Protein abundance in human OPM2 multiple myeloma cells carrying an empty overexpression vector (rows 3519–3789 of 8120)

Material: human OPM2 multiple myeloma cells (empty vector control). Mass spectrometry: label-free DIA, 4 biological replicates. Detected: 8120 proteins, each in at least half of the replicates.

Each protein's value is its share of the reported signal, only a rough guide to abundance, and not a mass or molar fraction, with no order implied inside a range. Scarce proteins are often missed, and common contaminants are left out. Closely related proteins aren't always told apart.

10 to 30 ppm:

| gene | protein name |
| --- | --- |
| AARS2 | Alanine--tRNA ligase, mitochondrial |
| ACAP2 | Arf-GAP with coiled-coil, ANK repeat and PH domain-containing protein 2 |
| ACBD5 | Acyl-CoA-binding domain-containing protein 5 |
| ACTR1B | Beta-centractin |
| AHCTF1 | Protein ELYS |
| AIRIM | AFG2-interacting ribosome maturation factor |
| AK6 | Adenylate kinase isoenzyme 6 |
| AKT1 | RAC-alpha serine/threonine-protein kinase |
| ALG13 | UDP-N-acetylglucosamine transferase subunit ALG13 |
| ANKRD27 | Ankyrin repeat domain-containing protein 27 |
| APOBEC3C | DNA dC->dU-editing enzyme APOBEC-3C |
| APTX | Aprataxin |
| ARHGAP19 | Rho GTPase-activating protein 19 |
| ATAD2B | ATPase family AAA domain-containing protein 2B |
| ATP13A3 | Polyamine-transporting ATPase 13A3 |
| ATP2A3 | Sarcoplasmic/endoplasmic reticulum calcium ATPase 3 |
| ATP5MJ | ATP synthase F(0) complex subunit j, mitochondrial |
| ATP6AP2 | Renin receptor |
| AURKB | Aurora kinase B |
| AVEN | Cell death regulator Aven |
| BAG5 | BAG family molecular chaperone regulator 5 |
| BORCS8 | BLOC-1-related complex subunit 8 |
| BRD7 | Bromodomain-containing protein 7 |
| CADM1 | Cell adhesion molecule 1 |
| CAMKK2 | Calcium/calmodulin-dependent protein kinase kinase 2 |
| CAMSAP1 | Calmodulin-regulated spectrin-associated protein 1 |
| CAMSAP3 | Calmodulin-regulated spectrin-associated protein 3 |
| CASK | Peripheral plasma membrane protein CASK |
| CCDC43 | Coiled-coil domain-containing protein 43 |
| CCDC93 | Coiled-coil domain-containing protein 93 |
| CCM2 | Cerebral cavernous malformations 2 protein |
| CCNA2 | Cyclin-A2 |
| CCNB1 | G2/mitotic-specific cyclin-B1 |
| CCNT1 | Cyclin-T1 |
| CD28 | T-cell-specific surface glycoprotein CD28 |
| CDC123 | Translation initiation factor eIF2 assembly protein |
| CDC16 | Cell division cycle protein 16 homolog |
| CDIPT | CDP-diacylglycerol--inositol 3-phosphatidyltransferase |
| CFAP36 | Cilia- and flagella-associated protein 36 |
| CHAF1A | Chromatin assembly factor 1 subunit A |
| CHMP2B | Charged multivesicular body protein 2b |
| CIP2A | Protein CIP2A |
| CLPTM1 | Putative lipid scramblase CLPTM1 |
| CNOT11 | CCR4-NOT transcription complex subunit 11 |
| COG3 | Conserved oligomeric Golgi complex subunit 3 |
| COG4 | Conserved oligomeric Golgi complex subunit 4 |
| COG5 | Conserved oligomeric Golgi complex subunit 5 |
| COIL | Coilin |
| COMMD9 | COMM domain-containing protein 9 |
| CPPED1 | Serine/threonine-protein phosphatase CPPED1 |
| CRELD2 | Protein disulfide isomerase CRELD2 |
| CRTC2 | CREB-regulated transcription coactivator 2 |
| CSNK1D | Casein kinase I isoform delta |
| CTCF | Transcriptional repressor CTCF |
| DDA1 | DET1- and DDB1-associated protein 1 |
| DDX49 | Probable ATP-dependent RNA helicase DDX49 |
| DDX51 | ATP-dependent RNA helicase DDX51 |
| DDX59 | Probable ATP-dependent RNA helicase DDX59 |
| DENND4B | DENN domain-containing protein 4B |
| DLGAP4 | Disks large-associated protein 4 |
| DNAAF10 | Dynein axonemal assembly factor 10 |
| DOCK7 | Dedicator of cytokinesis protein 7 |
| DOT1L | Histone-lysine N-methyltransferase, H3 lysine-79 specific |
| DPF3 | Zinc finger protein DPF3 |
| DYNLT1 | Dynein light chain Tctex-type 1 |
| EAPP | E2F-associated phosphoprotein |
| EED | Polycomb protein EED |
| EHMT2 | Histone-lysine N-methyltransferase EHMT2 |
| ELP2 | Elongator complex protein 2 |
| EMC4 | ER membrane protein complex subunit 4 |
| ENPP4 | Bis(5'-adenosyl)-triphosphatase ENPP4 |
| ERCC1 | DNA excision repair protein ERCC-1 |
| FANCI | Fanconi anemia group I protein |
| FNTB | Protein farnesyltransferase subunit beta |
| FOCAD | Focadhesin |
| GALNT1 | Polypeptide N-acetylgalactosaminyltransferase 1 |
| GARRE1 | Granule associated Rac and RHOG effector protein 1 |
| GAS2L3 | GAS2-like protein 3 |
| GCSH | Glycine cleavage system H protein, mitochondrial |
| GGT1 | Glutathione hydrolase 1 proenzyme |
| GINS1 | DNA replication complex GINS protein PSF1 |
| GINS3 | DNA replication complex GINS protein PSF3 |
| GIT1 | ARF GTPase-activating protein GIT1 |
| GNB1L | Guanine nucleotide-binding protein subunit beta-like protein 1 |
| GNPAT | Dihydroxyacetone phosphate acyltransferase |
| GOSR1 | Golgi SNAP receptor complex member 1 |
| GPS2 | G protein pathway suppressor 2 |
| GPX1 | Glutathione peroxidase 1 |
| GTF2E1 | General transcription factor IIE subunit 1 |
| GTF2E2 | Transcription initiation factor IIE subunit beta |
| HDAC5 | Histone deacetylase 5 |
| HDAC6 | Protein deacetylase HDAC6 |
| HECTD3 | E3 ubiquitin-protein ligase HECTD3 |
| HERC4 | Probable E3 ubiquitin-protein ligase HERC4 |
| HIGD1A | HIG1 domain family member 1A, mitochondrial |
| HOMER3 | Homer protein homolog 3 |
| IGSF8 | Immunoglobulin superfamily member 8 |
| IKBKB | Inhibitor of nuclear factor kappa-B kinase subunit beta |
| INCENP | Inner centromere protein |
| INPP5F | Phosphatidylinositide phosphatase SAC2 |
| INTS14 | Integrator complex subunit 14 |
| IREB2 | Iron-responsive element-binding protein 2 |
| KIDINS220 | Kinase D-interacting substrate of 220 kDa |
| KMT2A | Histone-lysine N-methyltransferase 2A |
| KNOP1 | Lysine-rich nucleolar protein 1 |
| KRAS | GTPase KRas |
| LANCL2 | LanC-like protein 2 |
| LEMD2 | LEM domain-containing protein 2 |
| LEMD3 | Inner nuclear membrane protein Man1 |
| LPCAT2 | Lysophosphatidylcholine acyltransferase 2 |
| LUZP1 | Leucine zipper protein 1 |
| LY9 | T-lymphocyte surface antigen Ly-9 |
| MAD1L1 | Mitotic spindle assembly checkpoint protein MAD1 |
| MAP2K7 | Dual specificity mitogen-activated protein kinase kinase 7 |
| MAPKAPK2 | MAP kinase-activated protein kinase 2 |
| MAX | Protein max |
| MBOAT7 | Membrane-bound acylglycerophosphatidylinositol O-acyltransferase MBOAT7 |
| MED16 | Mediator of RNA polymerase II transcription subunit 16 |
| MED17 | Mediator of RNA polymerase II transcription subunit 17 |
| MED21 | Mediator of RNA polymerase II transcription subunit 21 |
| MED23 | Mediator of RNA polymerase II transcription subunit 23 |
| MGAT1 | Alpha-1,3-mannosyl-glycoprotein 2-beta-N-acetylglucosaminyltransferase |
| MGAT3 | Beta-1,4-mannosyl-glycoprotein 4-beta-N-acetylglucosaminyltransferase |
| MIER1 | Mesoderm induction early response protein 1 |
| MKKS | Alternative protein MKKS |
| MLLT1 | Protein ENL |
| MORF4L2 | Mortality factor 4-like protein 2 |
| MRPL10 | Large ribosomal subunit protein uL10m |
| MRPL2 | Large ribosomal subunit protein uL2m |
| MRPL22 | Large ribosomal subunit protein uL22m |
| MRPL27 | Large ribosomal subunit protein bL27m |
| MRPL28 | Large ribosomal subunit protein bL28m |
| MRPL39 | Large ribosomal subunit protein mL39 |
| MRPS10 | Small ribosomal subunit protein uS10m |
| MRPS14 | Small ribosomal subunit protein uS14m |
| MRPS17 | Small ribosomal subunit protein uS17m |
| MRPS18B | Small ribosomal subunit protein mS40 |
| MRPS30 | Large ribosomal subunit protein mL65 |
| MRPS33 | Small ribosomal subunit protein mS33 |
| MTMR1 | Phosphatidylinositol-3-phosphate phosphatase MTMR1 |
| MVK | Mevalonate kinase |
| MYCBP2 | E3 ubiquitin-protein ligase MYCBP2 |
| NCAPD3 | Condensin-2 complex subunit D3 |
| NCBP3 | Nuclear cap-binding protein subunit 3 |
| NDC80 | Kinetochore protein NDC80 homolog |
| NDUFAF7 | Protein arginine methyltransferase NDUFAF7, mitochondrial |
| NDUFB3 | NADH dehydrogenase [ubiquinone] 1 beta subcomplex subunit 3 |
| NDUFB5 | NADH dehydrogenase [ubiquinone] 1 beta subcomplex subunit 5, mitochondrial |
| NDUFB6 | NADH dehydrogenase [ubiquinone] 1 beta subcomplex subunit 6 |
| NEO1 | Neogenin |
| NFXL1 | NF-X1-type zinc finger protein NFXL1 |
| NLN | Neurolysin, mitochondrial |
| NOP9 | Nucleolar protein 9 |
| NR3C1 | Glucocorticoid receptor |
| NSMCE2 | E3 SUMO-protein ligase NSE2 |
| NT5C3A | Cytosolic 5'-nucleotidase 3A |
| NTMT1 | N-terminal Xaa-Pro-Lys N-methyltransferase 1 |
| NUDT1 | Oxidized purine nucleoside triphosphate hydrolase |
| NUDT8 | Mitochondrial coenzyme A diphosphatase NUDT8 |
| NUF2 | Kinetochore protein Nuf2 |
| ORC3 | Origin recognition complex subunit 3 |
| ORC4 | Origin recognition complex subunit 4 |
| OTUD7B | OTU domain-containing protein 7B |
| PACS1 | Phosphofurin acidic cluster sorting protein 1 |
| PAK4 | Serine/threonine-protein kinase PAK 4 |
| PET100 | Protein PET100 homolog, mitochondrial |
| PEX11B | Peroxisomal membrane protein 11B |
| PIGK | GPI-anchor transamidase |
| PIK3R4 | Phosphoinositide 3-kinase regulatory subunit 4 |
| PIR | Pirin |
| PKLR | Pyruvate kinase PKLR |
| PLEK | Pleckstrin |
| POLA1 | DNA polymerase alpha catalytic subunit |
| PPAN | Suppressor of SWI4 1 homolog |
| PPP4R1 | Serine/threonine-protein phosphatase 4 regulatory subunit 1 |
| PRKCA | Protein kinase C alpha type |
| PRRC2B | Protein PRRC2B |
| PTPN2 | Tyrosine-protein phosphatase non-receptor type 2 |
| QRICH1 | Transcriptional regulator QRICH1 |
| RABEP1 | Rab GTPase-binding effector protein 1 |
| RABEPK | Rab9 effector protein with kelch motifs |
| RANBP6 | Ran-binding protein 6 |
| RAP2B | Ras-related protein Rap-2b |
| RASSF4 | Ras association domain-containing protein 4 |
| RASSF5 | Ras association domain-containing protein 5 |
| RBM5 | RNA-binding protein 5 |
| RBM6 | RNA-binding protein 6 |
| RBMX2 | RNA-binding motif protein, X-linked 2 |
| RBMXL1 | RNA binding motif protein, X-linked-like-1 |
| RELB | Transcription factor RelB |
| REXO4 | RNA exonuclease 4 |
| RFT1 | Man(5)GlcNAc(2)-PP-dolichol translocation protein RFT1 |
| RNF213 | E3 ubiquitin-protein ligase RNF213 |
| RNF7 | RING-box protein 2 |
| RPF1 | Ribosome production factor 1 |
| RRAGA | Ras-related GTP-binding protein A |
| RRAGC | Ras-related GTP-binding protein C |
| RRP15 | RRP15-like protein |
| RSRC1 | Serine/Arginine-related protein 53 |
| RTN3 | Reticulon-3 |
| RWDD1 | RWD domain-containing protein 1 |
| SDAD1 | Protein SDA1 homolog |
| SEH1L | Nucleoporin SEH1 |
| SETD1A | Histone-lysine N-methyltransferase SETD1A |
| SHPK | Sedoheptulokinase |
| SIRT5 | NAD-dependent protein deacylase sirtuin-5, mitochondrial |
| SLC30A9 | Proton-coupled zinc antiporter SLC30A9, mitochondrial |
| SLC37A4 | Glucose-6-phosphate exchanger SLC37A4 |
| SMAD4 | Mothers against decapentaplegic homolog 4 |
| SMYD3 | Histone-lysine N-methyltransferase SMYD3 |
| SP100 | Nuclear autoantigen Sp-100 |
| SPEN | Msx2-interacting protein |
| SPNS1 | Protein spinster homolog 1 |
| SQLE | Squalene monooxygenase |
| SQSTM1 | Sequestosome-1 |
| STAG1 | Cohesin subunit SA-1 |
| STK10 | Serine/threonine-protein kinase 10 |
| STT3B | Dolichyl-diphosphooligosaccharide--protein glycosyltransferase subunit STT3B |
| STX6 | Syntaxin-6 |
| SUV39H2 | Histone-lysine N-methyltransferase SUV39H2 |
| SVIP | Small VCP/p97-interacting protein |
| TAF6L | TAF6-like RNA polymerase II p300/CBP-associated factor-associated factor 65 kDa subunit 6L |
| TAF9 | Transcription initiation factor TFIID subunit 9 |
| TAPBPL | Tapasin-related protein |
| TARBP2 | RISC-loading complex subunit TARBP2 |
| TBC1D5 | TBC1 domain family member 5 |
| TBL2 | Transducin beta-like protein 2 |
| TBPL1 | TATA box-binding protein-like 1 |
| TDP2 | Tyrosyl-DNA phosphodiesterase 2 |
| TDRKH | Tudor and KH domain-containing protein |
| TEX264 | Testis-expressed protein 264 |
| TFB1M | Dimethyladenosine transferase 1, mitochondrial |
| TIMM10 | Mitochondrial import inner membrane translocase subunit Tim10 |
| TMEM30A | Cell cycle control protein 50A |
| TMEM63A | Mechanosensitive cation channel TMEM63A |
| TMEM70 | Transmembrane protein 70, mitochondrial |
| TOPBP1 | DNA topoisomerase 2-binding protein 1 |
| TPRKB | EKC/KEOPS complex subunit TPRKB |
| TRAPPC1 | Trafficking protein particle complex subunit 1 |
| TRAPPC2L | Trafficking protein particle complex subunit 2-like protein |
| TRIO | Triple functional domain protein |
| TRIP4 | Activating signal cointegrator 1 |
| TRMT1 | tRNA (guanine(26)-N(2))-dimethyltransferase |
| TSC22D4 | TSC22 domain family protein 4 |
| TTC39C | Tetratricopeptide repeat protein 39C |
| TTC4 | Tetratricopeptide repeat protein 4 |
| TUBA3C/TUBA3D | Tubulin alpha-3C chain |
| TXLNG | Gamma-taxilin |
| UBE2D1 | Ubiquitin-conjugating enzyme E2 D1 |
| UBE2H | Ubiquitin-conjugating enzyme E2 H |
| UBE3C | Ubiquitin-protein ligase E3C |
| USP13 | Ubiquitin carboxyl-terminal hydrolase 13 |
| USP16 | Ubiquitin carboxyl-terminal hydrolase 16 |
| USP8 | Ubiquitin carboxyl-terminal hydrolase 8 |
| UTP6 | U3 small nucleolar RNA-associated protein 6 homolog |
| VAMP2 | Vesicle-associated membrane protein 2 |
| VIPAS39 | Spermatogenesis-defective protein 39 homolog |
| VPS11 | Vacuolar protein sorting-associated protein 11 homolog |
| VPS33A | Vacuolar protein sorting-associated protein 33A |
| VPS35L | VPS35 endosomal protein-sorting factor-like |
| VPS72 | Vacuolar protein sorting-associated protein 72 homolog |
| WASHC3 | WASH complex subunit 3 |
| WASHC4 | WASH complex subunit 4 |
| WRAP73 | WD repeat-containing protein WRAP73 |
| YAF2 | YY1-associated factor 2 |
| YPEL5 | Protein yippee-like 5 |
| YTHDF1 | YTH domain-containing family protein 1 |
| ZC3HC1 | Zinc finger C3HC-type protein 1 |
| ZNF318 | Zinc finger protein 318 |
| ZNG1B | Zinc-regulated GTPase metalloprotein activator 1B |
| ZNHIT2 | Zinc finger HIT domain-containing protein 2 |